Cycloheximide and phosphatidylinositol species in mouse NIH-3T3 fibroblasts at 24 h

Mouse NIH-3T3 fibroblasts received the translation inhibitor cycloheximide or DMSO vehicle for 24 hours, and their phosphatidylinositol species were profiled by targeted LC-MS/MS. Blocking protein synthesis is a classic way to sensitise cells to apoptosis. Oleate (18:1) and palmitoleate (16:1) chains are made largely by the desaturase SCD1, a short-lived enzyme, although cells can also take them up from serum.

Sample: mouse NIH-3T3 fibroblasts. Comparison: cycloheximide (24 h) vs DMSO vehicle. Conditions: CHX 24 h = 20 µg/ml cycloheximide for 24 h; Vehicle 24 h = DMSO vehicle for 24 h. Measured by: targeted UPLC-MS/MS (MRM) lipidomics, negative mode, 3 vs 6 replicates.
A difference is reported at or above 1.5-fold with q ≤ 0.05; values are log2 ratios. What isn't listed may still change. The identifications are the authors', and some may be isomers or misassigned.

Of 12 compounds tested, none was higher and 5 lower in “CHX 24 h” than in “Vehicle 24 h”.

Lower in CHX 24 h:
metabolite,log2 fold change,replicates agreeing,q
PI 18:1_20:5,-1.4,3/3,0.01
PI 18:1_18:1,-1.2,3/3,0.02
PI 16:1_18:1,-1.1,3/3,0.003
PI 16:0_20:4,-0.7,3/3,0.009
PI 18:1_20:4,-0.7,3/3,0.0005

Oleate-containing species account for most of the decreases: PI 18:1_20:5, PI 18:1_18:1, PI 16:1_18:1 and PI 18:1_20:4. This fits reduced desaturase activity when new protein cannot be made.